**Bos taurus GLG1 (Golgi apparatus protein 1)**

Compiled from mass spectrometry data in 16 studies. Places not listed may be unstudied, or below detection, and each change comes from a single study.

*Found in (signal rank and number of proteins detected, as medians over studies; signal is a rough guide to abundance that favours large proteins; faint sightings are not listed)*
testis | #180 of 4400 (1 study)
cumulus cells | #240 of 2100 (1 study)
milk | #120 of 400 (1 study)
corpus luteum | #280 of 1700 (1 study)
endometrial epithelial cells | #280 of 1700 (1 study)
myoblasts | #520 of 4800 (1 study)
rumen epithelium | #600 of 3000 (1 study)
milk (Bos mutus with Bos taurus) | #240 of 410 (1 study)
peripheral blood lymphocytes | #540 of 1900 (1 study)
granulosa cells | #820 of 4100 (1 study)
anterior pituitary | #870 of 3800 (1 study)
arcuate nucleus | #1100 of 4300 (1 study)
kidney | #2100 of 5200 (1 study)
blastocyst | #1600 of 2300 (1 study)

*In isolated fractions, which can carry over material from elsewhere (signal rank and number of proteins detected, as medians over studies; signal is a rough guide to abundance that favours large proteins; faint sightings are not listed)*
rod outer segments, membranes | #530 of 2900 (1 study)

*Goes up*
culture medium of knee articular cartilage explants from 1-2-week-old calves | mechanical injury vs uninjured | 2.1-fold (n=3)

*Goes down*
culture medium of knee articular cartilage explants from 1-2-week-old calves | TNFα/IL-6/sIL-6R cytokines vs untreated | 2-fold (n=3)
corpus luteum of German Fleckvieh dairy cows | estrous cycle day >18 vs day 13-17 (regression) | 1.9-fold (n=8)
primary bovine myoblast lines derived from skeletal muscle and expanded in culture | conventional differentiation medium vs undifferentiated myoblasts in myoblast medium | 1.5-fold (n=2)